**RABGGTA, Geranylgeranyl transferase type-2 subunit alpha, Bos taurus [Q5EA80]**

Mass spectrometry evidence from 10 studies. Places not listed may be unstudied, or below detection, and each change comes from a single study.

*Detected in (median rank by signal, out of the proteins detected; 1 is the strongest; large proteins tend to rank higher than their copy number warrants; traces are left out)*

- skeletal muscle: rank 360 of 940 (1 study)
- arcuate nucleus: rank 1100 of 4300 (1 study)
- submandibular gland: rank 1000 of 3100 (1 study)
- granulosa cells: rank 1500 of 4100 (1 study)
- kidney: rank 1800 of 5200 (1 study)
- MDBK cells: rank 2000 of 3100 (1 study)
- MDBK cells (Bos taurus with Caprine alphaherpesvirus 1): rank 2000 of 3100 (1 study)
- rumen epithelium: rank 2000 of 3000 (1 study)
- testis: rank 2600 of 4400 (1 study)
- anterior pituitary: rank 2500 of 3800 (1 study)

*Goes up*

- small extracellular vesicles isolated by ultracentrifugation from foetal bovine serum | heat inactivation after EV depletion vs no heat inactivation | 2.6-fold (n=3)
- small extracellular vesicles isolated by ultracentrifugation from foetal bovine serum | heat inactivation after EV depletion vs heat inactivation before EV depletion | 2.1-fold (n=3)